## Mouse liver proteome on high-fat versus chow diet in vehicle-treated mice

Vehicle-treated wild-type mice fed a high-fat diet to induce obesity were compared with chow-fed mice, using label-free proteomics of whole liver. These animals serve as the untreated controls of a study on a long-acting glucagon analogue.

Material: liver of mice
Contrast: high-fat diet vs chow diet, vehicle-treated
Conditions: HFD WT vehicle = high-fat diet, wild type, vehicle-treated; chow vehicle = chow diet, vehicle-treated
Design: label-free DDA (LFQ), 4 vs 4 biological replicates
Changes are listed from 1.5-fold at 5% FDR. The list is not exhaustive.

Of 2739 proteins compared, 1 was higher and 3 lower in “HFD WT vehicle” than in “chow vehicle”.

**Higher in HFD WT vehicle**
{"gene": "Pgm3", "protein": "Phosphoacetylglucosamine mutase", "fold_change": "1.9×", "replicates_agreeing": "4/4"}

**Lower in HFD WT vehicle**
{"symbol": "Cyp2c29", "description": "Cytochrome P450 2C29", "fold_change": "3.5×", "replicates_agreeing": "4/4"}
{"symbol": "Scpep1", "description": "Retinoid-inducible serine carboxypeptidase", "fold_change": "2.6×", "replicates_agreeing": "4/4"}

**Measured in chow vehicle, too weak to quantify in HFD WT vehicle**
{"symbol": "Cyp2b10", "name": "Cytochrome P450 2B10", "replicates_detected": "4/4"}

Very few proteins differ. Among them, the cytochrome P450s Cyp2c29 and Cyp2b10 are lower or not detected in high-fat livers.